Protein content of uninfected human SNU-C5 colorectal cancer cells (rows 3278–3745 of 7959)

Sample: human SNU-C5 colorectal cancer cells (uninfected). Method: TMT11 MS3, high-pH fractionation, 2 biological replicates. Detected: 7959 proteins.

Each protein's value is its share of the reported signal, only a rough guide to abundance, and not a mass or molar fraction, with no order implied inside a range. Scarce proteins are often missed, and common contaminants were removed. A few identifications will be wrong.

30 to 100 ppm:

| symbol | name |
| --- | --- |
| AACS | Acetoacetyl-CoA synthetase |
| ABHD14B | Putative protein-lysine deacylase ABHD14B |
| ABI1 | Abl interactor 1 |
| ABRAXAS2 | BRISC complex subunit Abraxas 2 |
| ACADS | Short-chain specific acyl-CoA dehydrogenase, mitochondrial |
| ACBD6 | Acyl-CoA-binding domain-containing protein 6 |
| ACTR5 | Actin-related protein 5 |
| ADD1 | Alpha-adducin |
| ADPGK | ADP-dependent glucokinase |
| AFAP1 | Actin filament-associated protein 1 |
| AFTPH | Aftiphilin |
| AGPAT3 | 1-acyl-sn-glycerol-3-phosphate acyltransferase gamma |
| AGPAT5 | 1-acyl-sn-glycerol-3-phosphate acyltransferase epsilon |
| AGR2 | Anterior gradient protein 2 homolog |
| AJUBA | LIM domain-containing protein ajuba |
| ALDH4A1 | Delta-1-pyrroline-5-carboxylate dehydrogenase, mitochondrial |
| ALG2 | Alpha-1,3/1,6-mannosyltransferase ALG2 |
| AMOTL2 | Angiomotin-like protein 2 |
| ANAPC2 | Anaphase-promoting complex subunit 2 |
| ANKLE2 | Ankyrin repeat and LEM domain-containing protein 2 |
| ANKRD54 | Ankyrin repeat domain-containing protein 54 |
| ANKS1A | Ankyrin repeat and SAM domain-containing protein 1A |
| ANKZF1 | tRNA endonuclease ANKZF1 |
| ANP32E | Acidic leucine-rich nuclear phosphoprotein 32 family member E |
| AP3M1 | AP-3 complex subunit mu-1 |
| APBB2 | Amyloid beta precursor protein binding family B member 2 |
| APC | Adenomatous polyposis coli protein |
| APOBEC3C | DNA dC->dU-editing enzyme APOBEC-3C |
| APOO | MICOS complex subunit MIC26 |
| APTX | Aprataxin |
| ARAP1 | Arf-GAP with Rho-GAP domain, ANK repeat and PH domain-containing protein 1 |
| ARFIP2 | Arfaptin-2 |
| ARHGEF11 | Rho guanine nucleotide exchange factor 11 |
| ARID1B | AT-rich interactive domain-containing protein 1B |
| ARK2N | Protein ARK2N |
| ARPIN | Arpin |
| ARPP19 | cAMP-regulated phosphoprotein 19 |
| ASAP2 | Arf-GAP with SH3 domain, ANK repeat and PH domain-containing protein 2 |
| ASCC2 | Activating signal cointegrator 1 complex subunit 2 |
| ASPSCR1 | Tether containing UBX domain for GLUT4 |
| ATAD3B | ATPase family AAA domain-containing protein 3B |
| ATG12 | Ubiquitin-like protein ATG12 |
| ATG9A | Autophagy-related protein 9A |
| ATP11A | Phospholipid-transporting ATPase IH |
| ATP11C | Phospholipid-transporting ATPase IG |
| ATP5F1D | ATP synthase F(1) complex subunit delta, mitochondrial |
| ATP6V1H | V-type proton ATPase subunit H |
| ATRIP | ATR-interacting protein |
| BABAM1 | BRISC and BRCA1-A complex member 1 |
| BABAM2 | BRISC and BRCA1-A complex member 2 |
| BAG1 | BAG family molecular chaperone regulator 1 |
| BAG4 | BAG family molecular chaperone regulator 4 |
| BCL2L13 | Bcl-2-like protein 13 |
| BMP2K | BMP-2-inducible protein kinase |
| BUB1 | Mitotic checkpoint serine/threonine-protein kinase BUB1 |
| C11orf54 | Ester hydrolase C11orf54 |
| C11orf98 | Uncharacterized protein C11orf98 |
| C12orf57 | Protein C10 |
| C2orf49 | Ashwin |
| C6orf132 | Uncharacterized protein C6orf132 |
| C8orf82 | UPF0598 protein C8orf82 |
| CA13 | Carbonic anhydrase 13 |
| CAAP1 | Caspase activity and apoptosis inhibitor 1 |
| CAMSAP1 | Calmodulin-regulated spectrin-associated protein 1 |
| CASP6 | Caspase-6 |
| CBL | E3 ubiquitin-protein ligase CBL |
| CBLL1 | E3 ubiquitin-protein ligase Hakai |
| CCDC186 | Coiled-coil domain-containing protein 186 |
| CCDC51 | Mitochondrial potassium channel |
| CCDC93 | Coiled-coil domain-containing protein 93 |
| CCPG1 | Cell cycle progression protein 1 |
| CD63 | CD63 antigen |
| CDCA7L | Cell division cycle-associated 7-like protein |
| CENPB | Major centromere autoantigen B |
| CHCHD6 | MICOS complex subunit MIC25 |
| CHLSN | Protein cholesin |
| CHM | Rab proteins geranylgeranyltransferase component A 1 |
| CHMP5 | Charged multivesicular body protein 5 |
| CHTOP | Chromatin target of PRMT1 protein |
| CISD2 | CDGSH iron-sulfur domain-containing protein 2 |
| CIZ1 | Cip1-interacting zinc finger protein |
| CLCN7 | H(+)/Cl(-) exchange transporter 7 |
| CLSPN | Claspin |
| CMC2 | COX assembly mitochondrial protein 2 homolog |
| CMTR2 | Cap-specific mRNA (nucleoside-2'-O-)-methyltransferase 2 |
| CNNM4 | Metal transporter CNNM4 |
| CNOT10 | CCR4-NOT transcription complex subunit 10 |
| COASY | Bifunctional coenzyme A synthase |
| COG6 | Conserved oligomeric Golgi complex subunit 6 |
| COMMD10 | COMM domain-containing protein 10 |
| COMMD6 | COMM domain-containing protein 6 |
| COMMD9 | COMM domain-containing protein 9 |
| COPS7A | COP9 signalosome complex subunit 7a |
| COPZ1 | Coatomer subunit zeta-1 |
| COX7B | Cytochrome c oxidase subunit 7B, mitochondrial |
| CRELD1 | Protein disulfide isomerase CRELD1 |
| CRTAP | Cartilage-associated protein |
| CRYBG3 | Very large A-kinase anchor protein |
| CTBP1 | C-terminal-binding protein 1 |
| CTDSPL2 | CTD small phosphatase-like protein 2 |
| CTSH | Pro-cathepsin H |
| CTSZ | Cathepsin Z |
| CUTA | Protein CutA |
| CYB5B | Cytochrome b5 type B |
| CYFIP2 | Cytoplasmic FMR1-interacting protein 2 |
| CYP20A1 | Cytochrome P450 20A1 |
| CZIB | CXXC motif containing zinc binding protein |
| DAD1 | Dolichyl-diphosphooligosaccharide--protein glycosyltransferase subunit DAD1 |
| DCAF1 | DDB1- and CUL4-associated factor 1 |
| DCLK1 | Serine/threonine-protein kinase DCLK1 |
| DCTN6 | Dynactin subunit 6 |
| DDRGK1 | DDRGK domain-containing protein 1 |
| DDT | D-dopachrome decarboxylase |
| DDX19A | ATP-dependent RNA helicase DDX19A |
| DDX55 | ATP-dependent RNA helicase DDX55 |
| DHX57 | Putative ATP-dependent RNA helicase DHX57 |
| DIABLO | Diablo IAP-binding mitochondrial protein |
| DICER1 | Endoribonuclease Dicer |
| DMAP1 | DNA methyltransferase 1-associated protein 1 |
| DNAAF10 | Dynein axonemal assembly factor 10 |
| DNAJA4 | DnaJ homolog subfamily A member 4 |
| DNAJB6 | DnaJ homolog subfamily B member 6 |
| DNAJC15 | DnaJ homolog subfamily C member 15 |
| DNAJC17 | DnaJ homolog subfamily C member 17 |
| DNPH1 | 5-hydroxymethyl-dUMP N-hydrolase |
| DOHH | Deoxyhypusine hydroxylase |
| DR1 | Protein Dr1 |
| DSCC1 | Sister chromatid cohesion protein DCC1 |
| DTD1 | D-aminoacyl-tRNA deacylase 1 |
| DTL | Denticleless protein homolog |
| DUSP23 | Dual specificity protein phosphatase 23 |
| DUSP3 | Dual specificity protein phosphatase 3 |
| DYNLRB1 | Dynein light chain roadblock-type 1 |
| EEFSEC | Selenocysteine-specific elongation factor |
| EIF4E2 | Eukaryotic translation initiation factor 4E type 2 |
| ELMOD2 | ELMO domain-containing protein 2 |
| EMC2 | ER membrane protein complex subunit 2 |
| EMC7 | Endoplasmic reticulum membrane protein complex subunit 7 |
| EML2 | Echinoderm microtubule-associated protein-like 2 |
| EML3 | Echinoderm microtubule-associated protein-like 3 |
| ENDOD1 | Endonuclease domain-containing 1 protein |
| EPB41 | Protein 4.1 |
| ERBB2 | Receptor tyrosine-protein kinase erbB-2 |
| ERCC6 | DNA excision repair protein ERCC-6 |
| ERG28 | Ergosterol biosynthetic protein 28 homolog |
| ERICH5 | Glutamate-rich protein 5 |
| ERLIN2 | Erlin-2 |
| ESS2 | Splicing factor ESS-2 homolog |
| ETFDH | Electron transfer flavoprotein-ubiquinone oxidoreductase, mitochondrial |
| EXOSC1 | Exosome complex component CSL4 |
| EXOSC4 | Exosome complex component RRP41 |
| EXOSC5 | Exosome complex component RRP46 |
| FAM76B | Protein FAM76B |
| FARP2 | FERM, ARHGEF and pleckstrin domain-containing protein 2 |
| FBXL18 | F-box/LRR-repeat protein 18 |
| FBXO4 | F-box only protein 4 |
| FBXO7 | F-box only protein 7 |
| FDFT1 | Squalene synthase |
| FDX1 | Adrenodoxin, mitochondrial |
| FGFR1OP2 | FGFR1 oncogene partner 2 |
| FHOD1 | FH1/FH2 domain-containing protein 1 |
| FIS1 | Mitochondrial fission 1 protein |
| FLYWCH2 | FLYWCH family member 2 |
| FXN | Frataxin, mitochondrial |
| GADD45GIP1 | Large ribosomal subunit protein mL64 |
| GET4 | Golgi to ER traffic protein 4 homolog |
| GGA2 | ADP-ribosylation factor-binding protein GGA2 |
| GINS1 | DNA replication complex GINS protein PSF1 |
| GJB3 | Gap junction beta-3 protein |
| GLA | Alpha-galactosidase A |
| GLE1 | mRNA export factor GLE1 |
| GMEB2 | Glucocorticoid modulatory element-binding protein 2 |
| GNB2 | Guanine nucleotide-binding protein G(I)/G(S)/G(T) subunit beta-2 |
| GNG12 | Guanine nucleotide-binding protein G(I)/G(S)/G(O) subunit gamma-12 |
| GOLPH3L | Golgi phosphoprotein 3-like |
| GPALPP1 | GPALPP motifs-containing protein 1 |
| GPAT3 | Glycerol-3-phosphate acyltransferase 3 |
| GPT2 | Alanine aminotransferase 2 |
| GSK3A | Glycogen synthase kinase-3 alpha |
| GTF2H1 | General transcription factor IIH subunit 1 |
| HAUS1 | HAUS augmin-like complex subunit 1 |
| HAX1 | HCLS1-associated protein X-1 |
| HIF1AN | Hypoxia-inducible factor 1-alpha inhibitor |
| HIP1 | Huntingtin-interacting protein 1 |
| HMGCL | Hydroxymethylglutaryl-CoA lyase, mitochondrial |
| HMGN3 | High mobility group nucleosome-binding domain-containing protein 3 |
| HSBP1 | Heat shock factor-binding protein 1 |
| HYPK | Huntingtin-interacting protein K |
| IFIT5 | Interferon-induced protein with tetratricopeptide repeats 5 |
| IKBIP | Inhibitor of nuclear factor kappa-B kinase-interacting protein |
| INPP5K | Inositol polyphosphate 5-phosphatase K |
| INTS4 | Integrator complex subunit 4 |
| INTS8 | Integrator complex subunit 8 |
| IRF2BPL | Probable E3 ubiquitin-protein ligase IRF2BPL |
| IRF3 | Interferon regulatory factor 3 |
| IRGQ | Immunity-related GTPase family Q protein |
| ITM2B | Integral membrane protein 2B |
| KEAP1 | Kelch-like ECH-associated protein 1 |
| KGD4 | Alpha-ketoglutarate dehydrogenase component 4 |
| KLF16 | Krueppel-like factor 16 |
| KLK10 | Kallikrein-10 |
| KPNA4 | Importin subunit alpha-3 |
| LAMTOR5 | Ragulator complex protein LAMTOR5 |
| LIMD1 | LIM domain-containing protein 1 |
| LMCD1 | LIM and cysteine-rich domains protein 1 |
| LMF2 | Lipase maturation factor 2 |
| LPCAT3 | Lysophospholipid acyltransferase 5 |
| LRCH4 | Leucine-rich repeat and calponin homology domain-containing protein 4 |
| LRRC42 | Leucine-rich repeat-containing protein 42 |
| LSM8 | U6 snRNA-associated Sm-like protein LSm8 |
| LTBR | Tumor necrosis factor receptor superfamily member 3 |
| LYPLAL1 | Lysophospholipase-like protein 1 |
| M6PR | Cation-dependent mannose-6-phosphate receptor |
| MACROD1 | ADP-ribose glycohydrolase MACROD1 |
| MAP2K4 | Dual specificity mitogen-activated protein kinase kinase 4 |
| MAP4K5 | Mitogen-activated protein kinase kinase kinase kinase 5 |
| MAP7D3 | MAP7 domain-containing protein 3 |
| MARS2 | Methionine--tRNA ligase, mitochondrial |
| MAX | Protein max |
| MBD3 | Methyl-CpG-binding domain protein 3 |
| MBOAT7 | Membrane-bound acylglycerophosphatidylinositol O-acyltransferase MBOAT7 |
| MBP | Myelin basic protein |
| MCCC1 | Methylcrotonoyl-CoA carboxylase subunit alpha, mitochondrial |
| MCM10 | Protein MCM10 homolog |
| MCU | Calcium uniporter protein, mitochondrial |
| MED24 | Mediator of RNA polymerase II transcription subunit 24 |
| MED29 | Mediator of RNA polymerase II transcription subunit 29 |
| MED8 | Mediator of RNA polymerase II transcription subunit 8 |
| METTL16 | RNA N(6)-adenosine-methyltransferase METTL16 |
| MICAL1 | [F-actin]-monooxygenase MICAL1 |
| MICOS13 | MICOS complex subunit MIC13 |
| MIF | Macrophage migration inhibitory factor |
| MIF4GD | MIF4G domain-containing protein |
| MIOS | GATOR2 complex protein MIOS |
| MMUT | Methylmalonyl-CoA mutase, mitochondrial |
| MNAT1 | CDK-activating kinase assembly factor MAT1 |
| MOB4 | MOB-like protein phocein |
| MOSPD2 | Motile sperm domain-containing protein 2 |
| MRM1 | rRNA methyltransferase 1, mitochondrial |
| MRM3 | rRNA methyltransferase 3, mitochondrial |
| MRPL22 | Large ribosomal subunit protein uL22m |
| MRPL4 | Large ribosomal subunit protein uL4m |
| MRPL53 | Large ribosomal subunit protein mL53 |
| MRPS11 | Small ribosomal subunit protein uS11m |
| MSI2 | RNA-binding protein Musashi homolog 2 |
| MTA3 | Metastasis-associated protein MTA3 |
| MTR | Methionine synthase |
| MTX2 | Metaxin-2 |
| MVB12A | Multivesicular body subunit 12A |
| MYO19 | Unconventional myosin-XIX |
| NCK1 | SH2/SH3 adapter protein NCK1 |
| NCKIPSD | NCK-interacting protein with SH3 domain |
| NDUFA6 | NADH dehydrogenase [ubiquinone] 1 alpha subcomplex subunit 6 |
| NDUFA7 | NADH dehydrogenase [ubiquinone] 1 alpha subcomplex subunit 7 |
| NDUFAB1 | Acyl carrier protein, mitochondrial |
| NDUFAF1 | Complex I intermediate-associated protein 30, mitochondrial |
| NDUFB6 | NADH dehydrogenase [ubiquinone] 1 beta subcomplex subunit 6 |
| NDUFB7 | NADH dehydrogenase [ubiquinone] 1 beta subcomplex subunit 7 |
| NDUFS4 | NADH dehydrogenase [ubiquinone] iron-sulfur protein 4, mitochondrial |
| NDUFS7 | NADH dehydrogenase [ubiquinone] iron-sulfur protein 7, mitochondrial |
| NECAP1 | Adaptin ear-binding coat-associated protein 1 |
| NFAT5 | Nuclear factor of activated T-cells 5 |
| NFU1 | NFU1 iron-sulfur cluster scaffold homolog, mitochondrial |
| NFYB | Nuclear transcription factor Y subunit beta |
| NIPSNAP1 | Protein NipSnap homolog 1 |
| NME2 | Nucleoside diphosphate kinase B |
| NOL3 | Nucleolar protein 3 |
| NOM1 | Nucleolar MIF4G domain-containing protein 1 |
| NOPCHAP1 | NOP protein chaperone 1 |
| NOTCH2 | Neurogenic locus notch homolog protein 2 |
| NPTN | Neuroplastin |
| NSD2 | Histone-lysine N-methyltransferase NSD2 |
| NSD3 | Histone-lysine N-methyltransferase NSD3 |
| NSMCE2 | E3 SUMO-protein ligase NSE2 |
| NUDCD2 | NudC domain-containing protein 2 |
| NUDT3 | Diphosphoinositol polyphosphate phosphohydrolase 1 |
| NUF2 | Kinetochore protein Nuf2 |
| NUP42 | Nucleoporin NUP42 |
| OS9 | Protein OS-9 |
| OTUD6B | Deubiquitinase OTUD6B |
| P4HA2 | Prolyl 4-hydroxylase subunit alpha-2 |
| PAM16 | Mitochondrial import inner membrane translocase subunit TIM16 |
| PCF11 | Pre-mRNA cleavage complex 2 protein Pcf11 |
| PCLAF | PCNA-associated factor |
| PDPK1 | 3-phosphoinositide-dependent protein kinase 1 |
| PDRG1 | p53 and DNA damage-regulated protein 1 |
| PGGT1B | Geranylgeranyl transferase type-1 subunit beta |
| PHF10 | PHD finger protein 10 |
| PHLDA2 | Pleckstrin homology-like domain family A member 2 |
| PHLDB1 | Pleckstrin homology-like domain family B member 1 |
| PIGS | GPI-anchor transamidase component PIGS |
| PINX1 | PIN2/TERF1-interacting telomerase inhibitor 1 |
| PLCG1 | 1-phosphatidylinositol 4,5-bisphosphate phosphodiesterase gamma-1 |
| PLOD3 | Multifunctional procollagen lysine hydroxylase and glycosyltransferase LH3 |
| PLXNA1 | Plexin-A1 |
| PNISR | Arginine/serine-rich protein PNISR |
| PNO1 | RNA-binding protein PNO1 |
| PNPLA6 | Patatin-like phospholipase domain-containing protein 6 |
| POLR2C | DNA-directed RNA polymerase II subunit RPB3 |
| POLR2I | DNA-directed RNA polymerase II subunit RPB9 |
| POU2F1 | POU domain, class 2, transcription factor 1 |
| PPP1CA | Serine/threonine-protein phosphatase PP1-alpha catalytic subunit |
| PPP2R1B | Serine/threonine-protein phosphatase 2A 65 kDa regulatory subunit A beta isoform |
| PPP6R2 | Serine/threonine-protein phosphatase 6 regulatory subunit 2 |
| PREPL | Prolyl endopeptidase-like |
| PRKCA | Protein kinase C alpha type |
| PRKRIP1 | PRKR-interacting protein 1 |
| PRPF18 | Pre-mRNA-splicing factor 18 |
| QRSL1 | Glutamyl-tRNA(Gln) amidotransferase subunit A, mitochondrial |
| RAB11A | Ras-related protein Rab-11A |
| RABEP2 | Rab GTPase-binding effector protein 2 |
| RABEPK | Rab9 effector protein with kelch motifs |
| RABL2B | Rab-like protein 2B |
| RALB | Ras-related protein Ral-B |
| RALBP1 | RalA-binding protein 1 |
| RASAL2 | Ras GTPase-activating protein nGAP |
| RAVER1 | Ribonucleoprotein PTB-binding 1 |
| RBM3 | RNA-binding protein 3 |
| RBM33 | RNA-binding protein 33 |
| RBM45 | RNA-binding protein 45 |
| REXO4 | RNA exonuclease 4 |
| RGS10 | Regulator of G-protein signaling 10 |
| RHPN2 | Rhophilin-2 |
| RICTOR | Rapamycin-insensitive companion of mTOR |
| RINT1 | RAD50-interacting protein 1 |
| RIOX1 | Ribosomal oxygenase 1 |
| RNF113A | E3 ubiquitin-protein ligase RNF113A |
| RNF14 | E3 ubiquitin-protein ligase RNF14 |
| RNF2 | E3 ubiquitin-protein ligase RING2 |
| RNF25 | E3 ubiquitin-protein ligase RNF25 |
| RP2 | Protein XRP2 |
| RP9 | Retinitis pigmentosa 9 protein |
| RPF1 | Ribosome production factor 1 |
| RPL37 | Large ribosomal subunit protein eL37 |
| RPP30 | Ribonuclease P protein subunit p30 |
| RPS6KA5 | Ribosomal protein S6 kinase alpha-5 |
| RPTOR | Regulatory-associated protein of mTOR |
| RPUSD2 | Pseudouridylate synthase RPUSD2 |
| RSRC1 | Serine/Arginine-related protein 53 |
| RUNX1 | Runt-related transcription factor 1 |
| RWDD1 | RWD domain-containing protein 1 |
| SAR1B | Small COPII coat GTPase SAR1B |
| SCAMP1 | Secretory carrier-associated membrane protein 1 |
| SEC61B | Protein transport protein Sec61 subunit beta |
| SELENON | Selenoprotein N |
| SEPTIN11 | Septin-11 |
| SEPTIN8 | Septin-8 |
| SERPINB2 | Plasminogen activator inhibitor 2 |
| SGPP1 | Sphingosine-1-phosphate phosphatase 1 |
| SH3PXD2B | SH3 and PX domain-containing protein 2B |
| SLBP | Histone RNA hairpin-binding protein |
| SLC19A1 | Reduced folate transporter |
| SLC25A40 | Mitochondrial glutathione transporter SLC25A40 |
| SLC38A1 | Sodium-coupled neutral amino acid symporter 1 |
| SLC5A6 | Sodium-dependent multivitamin transporter |
| SMAD3 | Mothers against decapentaplegic homolog 3 |
| SMAP | Small acidic protein |
| SMARCB1 | SWI/SNF-related matrix-associated actin-dependent regulator of chromatin subfamily B member 1 |
| SMG9 | Nonsense-mediated mRNA decay factor SMG9 |
| SMYD2 | N-lysine methyltransferase SMYD2 |
| SMYD3 | Histone-lysine N-methyltransferase SMYD3 |
| SNAPIN | SNARE-associated protein Snapin |
| SNRNP27 | U4/U6.U5 small nuclear ribonucleoprotein 27 kDa protein |
| SNRPA | U1 small nuclear ribonucleoprotein A |
| SNRPD1 | Small nuclear ribonucleoprotein Sm D1 |
| SNRPE | Small nuclear ribonucleoprotein E |
| SNX17 | Sorting nexin-17 |
| SNX27 | Sorting nexin-27 |
| SOAT1 | Sterol O-acyltransferase 1 |
| SORT1 | Sortilin |
| SOX9 | Transcription factor SOX-9 |
| SP100 | Nuclear autoantigen Sp-100 |
| SPAG1 | Sperm-associated antigen 1 |
| SPAST | Spastin |
| SPC24 | Kinetochore protein Spc24 |
| SPC25 | Kinetochore protein Spc25 |
| SPRY4 | Protein sprouty homolog 4 |
| SSH3 | Protein phosphatase Slingshot homolog 3 |
| ST14 | Suppressor of tumorigenicity 14 protein |
| STAMBP | STAM-binding protein |
| STEEP1 | STING ER exit protein |
| STIM1 | Stromal interaction molecule 1 |
| STK3 | Serine/threonine-protein kinase 3 |
| STX12 | Syntaxin-12 |
| STX18 | Syntaxin-18 |
| SUMF2 | Inactive C-alpha-formylglycine-generating enzyme 2 |
| SUMO3 | Small ubiquitin-related modifier 3 |
| SYPL1 | Synaptophysin-like protein 1 |
| SZRD1 | SUZ RNA-binding domain-containing |
| TACC2 | Transforming acidic coiled-coil-containing protein 2 |
| TAF4 | Transcription initiation factor TFIID subunit 4 |
| TAF6 | Transcription initiation factor TFIID subunit 6 |
| TASOR2 | Protein TASOR 2 |
| TAX1BP3 | Tax1-binding protein 3 |
| TBC1D24 | TBC1 domain family member 24 |
| TBC1D9B | TBC1 domain family member 9B |
| TCAF1 | TRPM8 channel-associated factor 1 |
| TDRD3 | Tudor domain-containing protein 3 |
| TGFBRAP1 | Transforming growth factor-beta receptor-associated protein 1 |
| THEM4 | Acyl-coenzyme A thioesterase THEM4 |
| THNSL1 | Threonine synthase-like 1 |
| THOC7 | THO complex subunit 7 |
| TIMELESS | Protein timeless homolog |
| TIMM8B | Mitochondrial import inner membrane translocase subunit Tim8 B |
| TMCO1 | Calcium load-activated calcium channel |
| TMED5 | Transmembrane emp24 domain-containing protein 5 |
| TMED8 | Protein TMED8 |
| TMEM165 | Putative divalent cation/proton antiporter TMEM165 |
| TMEM245 | Transmembrane protein 245 |
| TMLHE | Trimethyllysine dioxygenase, mitochondrial |
| TNFAIP3 | Tumor necrosis factor alpha-induced protein 3 |
| TOM1L1 | TOM1-like protein 1 |
| TOMM20 | Mitochondrial import receptor subunit TOM20 homolog |
| TOMM22 | Mitochondrial import receptor subunit TOM22 homolog |
| TOR1A | Torsin-1A |
| TRAFD1 | TRAF-type zinc finger domain-containing protein 1 |
| TRAPPC4 | Trafficking protein particle complex subunit 4 |
| TRIM21 | E3 ubiquitin-protein ligase TRIM21 |
| TRMT11 | tRNA (guanine(10)-N(2))-methyltransferase TRMT11 |
| TTF2 | Transcription termination factor 2 |
| TUBB2A | Tubulin beta-2A chain |
| TUBB4B | Tubulin beta-4B chain |
| TUBG1 | Tubulin gamma-1 chain |
| TYMP | Thymidine phosphorylase |
| UBAC2 | Ubiquitin-associated domain-containing protein 2 |
| UBE2V2 | Ubiquitin-conjugating enzyme E2 variant 2 |
| UBE2Z | Ubiquitin-conjugating enzyme E2 Z |
| UBP1 | Upstream-binding protein 1 |
| UBQLN1 | Ubiquilin-1 |
| UCK2 | Uridine-cytidine kinase 2 |
| UNC119B | Protein unc-119 homolog B |
| UPF3B | Regulator of nonsense transcripts 3B |
| UQCC2 | Ubiquinol-cytochrome c reductase complex assembly factor 2 |
| UQCRH | Cytochrome b-c1 complex subunit 6, mitochondrial |
| UROD | Uroporphyrinogen decarboxylase |
| USP16 | Ubiquitin carboxyl-terminal hydrolase 16 |
| USP3 | Ubiquitin carboxyl-terminal hydrolase 3 |
| USP48 | Ubiquitin carboxyl-terminal hydrolase 48 |
| UTP3 | Something about silencing protein 10 |
| VAMP8 | Vesicle-associated membrane protein 8 |
| VILL | Villin-like protein |
| VKORC1L1 | Vitamin K epoxide reductase complex subunit 1-like protein 1 |
| VMA21 | Vacuolar ATPase assembly integral membrane protein VMA21 |
| VPS16 | Vacuolar protein sorting-associated protein 16 homolog |
| VPS45 | Vacuolar protein sorting-associated protein 45 |
| VPS50 | Syndetin |
| VPS51 | Vacuolar protein sorting-associated protein 51 homolog |
| WDR41 | WD repeat-containing protein 41 |
| WDR45B | WD repeat domain phosphoinositide-interacting protein 3 |
| WDR48 | WD repeat-containing protein 48 |
| WDSUB1 | WD repeat, SAM and U-box domain-containing protein 1 |
| XYLB | Xylulose kinase |
| YIPF3 | Protein YIPF3 |
| ZDHHC20 | Palmitoyltransferase ZDHHC20 |
| ZFC3H1 | Zinc finger C3H1 domain-containing protein |
| ZFP91 | E3 ubiquitin-protein ligase ZFP91 |
| ZFPL1 | Zinc finger protein-like 1 |
| ZNF148 | Zinc finger protein 148 |
| ZNF318 | Zinc finger protein 318 |
| ZNF330 | Zinc finger protein 330 |
| ZNF346 | Zinc finger protein 346 |
| ZNF384 | Zinc finger protein 384 |
| ZNF555 | Zinc finger protein 555 |
| ZNF706 | Zinc finger protein 706 |
| ZNF830 | Zinc finger protein 830 |
| ZNFX1 | NFX1-type zinc finger-containing protein 1 |
| ZNHIT6 | Box C/D snoRNA protein 1 |
| ZWINT | Outer kinetochore KNL1 complex subunit ZWINT |